== Glul, Glutamine synthetase in Rattus norvegicus ==

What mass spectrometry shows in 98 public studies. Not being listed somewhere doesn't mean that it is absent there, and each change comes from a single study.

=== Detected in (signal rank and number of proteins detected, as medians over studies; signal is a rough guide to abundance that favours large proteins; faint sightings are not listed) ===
  retina; rank 10 of 520 (2 studies, 7 to 14)
  medial prefrontal cortex; rank 34 of 4500 (1 study)
  lateral septum; rank 32 of 3800 (1 study)
  spinal dorsal horn; rank 29 of 1700 (1 study)
  nucleus accumbens; rank 62 of 5900 (2 studies, 47 to 76)
  spinal cord; rank 72 of 5500 (4 studies, 33 to 77)
  frontal cortex; rank 74 of 5800 (2 studies, 37 to 110)
  neocortex; rank 57 of 3300 (1 study)
  brain; rank 57 of 3200 (9 studies, middle half 44 to 78)
  testis; rank 66 of 3000 (4 studies, 59 to 120)
  cerebral cortex; rank 80 of 3900 (1 study)
  cerebellum molecular layer; rank 120 of 5100 (1 study)
  hippocampus; rank 100 of 3800 (10 studies, middle half 92 to 120)
  cerebellar white matter; rank 150 of 4900 (1 study)
  visual cortex; rank 96 of 1900 (1 study)
  kidney; rank 160 of 4000 (6 studies, 100 to 860)
  cortical neurons; rank 160 of 3300 (2 studies, 110 to 220)
  trigeminal ganglion; rank 230 of 4800 (1 study)
  cochlea; rank 160 of 2000 (1 study)
  medial amygdala; rank 230 of 4500 (1 study)
  spleen; rank 210 of 2600 (1 study)
  liver; rank 240 of 3300 (13 studies, middle half 180 to 340)
  submandibular gland; rank 300 of 4700 (1 study)
  oligodendrocyte precursor cells; rank 300 of 3400 (1 study)
  NR8383 cells; rank 410 of 6000 (1 study)
  primary hepatocytes; rank 260 of 2200 (1 study)
  urine; rank 320 of 1900 (1 study)
  INS-1E cells; rank 700 of 6300 (2 studies, 440 to 960)
  neurointermediate lobe of pituitary; rank 810 of 7400 (2 studies, 550 to 1100)
  ependymal cells; rank 330 of 1100 (1 study)
  skeletal muscle; rank 520 of 2600 (2 studies, 430 to 600)
  muscle; rank 420 of 1400 (1 study)
  bone marrow mesenchymal stromal cells; rank 960 of 7300 (1 study)
  kidney tubules; rank 940 of 5900 (1 study)
  INS-1 cells; rank 910 of 5000 (1 study)
  cerebrospinal fluid; rank 310 of 480 (1 study)
  plantaris muscle; rank 510 of 1100 (1 study)
  thymus; rank 1000 of 3800 (1 study)
  spermatids; rank 1100 of 4200 (1 study)
  right ventricle; rank 1300 of 5300 (1 study)
  bronchoalveolar lavage fluid; rank 620 of 1100 (1 study)
  biotube graft; rank 760 of 1600 (1 study)
  liver microtissues; rank 560 of 880 (1 study)
  spermatocytes; rank 1400 of 4300 (1 study)
  lung; rank 1600 of 5100 (3 studies, 1400 to 3100)
  left ventricle; rank 1600 of 5400 (1 study)
  heart left ventricle; rank 1300 of 3100 (2 studies, 590 to 1900)
  colon; rank 1100 of 1800 (1 study)
  prostate; rank 1600 of 3900 (1 study)
  glomerulus; rank 2200 of 6200 (1 study)
  heart; rank 2100 of 4400 (7 studies, 1400 to 2800)
  right atrium; rank 2500 of 5700 (1 study)
  left atrium; rank 2400 of 5600 (1 study)
  heart primordium; rank 3100 of 7200 (1 study)
  Sertoli cells; rank 2600 of 4400 (1 study)
  cultured neuronal cells; rank 3100 of 6300 (1 study)

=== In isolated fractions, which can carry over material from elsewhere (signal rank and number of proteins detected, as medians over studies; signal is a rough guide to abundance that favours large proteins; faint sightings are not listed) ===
  brain, synaptic vesicles; rank 14 of 2300 (2 studies, 11 to 18)
  hippocampus, synaptosomes; rank 41 of 2100 (1 study)
  forebrain, postsynaptic density lattice; rank 35 of 360 (1 study)
  INS-1E cells, cytoplasm; rank 170 of 6800 (1 study)
  hippocampus, synaptoneurosomes; rank 140 of 3800 (1 study)
  liver, microsomes; rank 180 of 5400 (1 study)
  striatum, membranes; rank 130 of 2400 (1 study)
  frontal cortex, synaptosomes; rank 220 of 6700 (1 study)
  juxtamedullary renal cortex, depleted of abundant proteins; rank 130 of 1500 (1 study)
  prefrontal cortex, synaptosol; rank 130 of 850 (1 study)
  prefrontal cortex, synaptosomes; rank 210 of 1800 (1 study)
  urine, extracellular vesicles; rank 110 of 410 (1 study)
  spermatids, manchette; rank 240 of 1700 (1 study)
  prefrontal cortex, non-synaptic mitochondria; rank 190 of 960 (1 study)
  prefrontal cortex, cytosol; rank 220 of 1200 (2 studies)
  outer renal cortex, depleted of abundant proteins; rank 240 of 1500 (1 study)

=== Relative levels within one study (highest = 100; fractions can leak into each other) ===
  right ventricle 100, left ventricle 81, right atrium 39, left atrium 35
  brain 100, liver 56, testis 47, kidney 42, down to heart 1
  kidney 100, testis 99, skeletal muscle 19, lung 3
  brain 100, testis 38, liver 32, kidney 22
  microvascular fragment spheroids 100, angiotumoroids 40, tumor cell spheroids 21
  fractions of INS-1E cells: cytoplasm 100, whole 31, membranes 2, nucleus 2

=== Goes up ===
  Rbm20 knockout vs wild type [ventricular heart tissue of 3-week-old rats]: 1.5x (n=8)
  6 days of differentiation vs undifferentiated [primary oligodendrocyte precursor cells from neonatal rat cortex, differentiated in culture]: 5.2x (n=2)
  9 days of differentiation vs undifferentiated [primary oligodendrocyte precursor cells from neonatal rat cortex, differentiated in culture]: 5.6x (n=2)

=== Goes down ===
  angiotumoroid (tumor cells plus microvascular fragments) vs microvascular fragment spheroid [angiotumoroids of primary rat breast tumor cells co-cultured with adipose-derived microvascular fragments in low-attachment culture vs spheroids of rat adipose-derived microvascular fragments grown in low-attachment culture]: 2.3x (n=4)
  thapsigargin 200 nM (24 h) vs untreated [rat INS-1E insulinoma cells]: 1.7x (n=2)
  iE-DAP (24 h) vs untreated [rat alveolar macrophage NR8383 cells]: 1.8x (n=4)
  iE-DAP with CDX vs iE-DAP alone [rat alveolar macrophage NR8383 cells]: 2x (n=4)
  ATG5 knockout vs wild type [rat PC12 cells (total cell lysate)]: 1.6x (n=3)

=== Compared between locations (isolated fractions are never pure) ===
  synaptic vesicle fraction vs synaptosome fraction [Rattus norvegicus brain]: 7x higher (n=3)
  brain vs liver [Rattus norvegicus]: 2.5x higher (n=3)
  cytoplasm vs total lysate [Rattus norvegicus INS-1E cells]: 2.4x higher (n=3)
  membrane fraction vs total lysate [Rattus norvegicus INS-1E cells]: 20x lower (n=3)
  nucleus vs total lysate [Rattus norvegicus INS-1E cells]: 20x lower (n=3)
  kidney vs lung [Rattus norvegicus]: 31x higher (n=8, technical repeats)
  tubules vs glomeruli, after ex vivo perifusion [Rattus norvegicus]: 5.1x higher (n=3)
  left atrium vs left ventricle [heart tissue of rats]: 2.3x lower (n=3)
  lung vs kidney [Rattus norvegicus]: 31x lower (n=4)
  skeletal muscle vs liver, both fresh frozen [Rattus norvegicus]: 2.4x lower (n=4)
  right atrium vs right ventricle [heart tissue of rats]: 2.6x lower (n=3)
  skeletal muscle vs heart [Rattus norvegicus]: 4.8x higher (n=8, technical repeats)
  leg muscle vs kidney [Rattus norvegicus]: 4.9x lower (n=4)
  testis vs liver, both fresh frozen [Rattus norvegicus]: 3.6x higher (n=4)